Title: Arabidopsis thaliana SKS17, AT5g66920/MUD21_18

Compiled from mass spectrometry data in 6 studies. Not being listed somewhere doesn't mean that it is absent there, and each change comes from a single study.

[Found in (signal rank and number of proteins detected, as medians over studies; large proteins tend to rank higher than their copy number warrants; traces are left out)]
- seed — #2600 of 7800 (1 study)
- seedling — #3000 of 5300 (2 studies, 2100 to 3900)
- whole plant — #5900 of 10000 (1 study)

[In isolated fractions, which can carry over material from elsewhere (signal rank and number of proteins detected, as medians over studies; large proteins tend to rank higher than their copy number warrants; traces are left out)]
- leaf apoplast, apoplastic fluid — #270 of 1800 (1 study)
- leaf apoplast, apoplastic fluid (Arabidopsis thaliana with Albugo laibachii) — #320 of 2000 (1 study)
- leaf apoplast, apoplastic fluid (Arabidopsis thaliana with Albugo candida) — #340 of 2000 (1 study)

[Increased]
- imbibed (48 h) vs after-ripened seeds, monosomal fraction — seeds of Arabidopsis thaliana accession Col-0 — 5.9-fold (n=3)
- imbibed (48 h) vs after-ripened seeds, monosomal fraction — seeds of Arabidopsis thaliana accession Cvi-0 — 2.8-fold (n=3)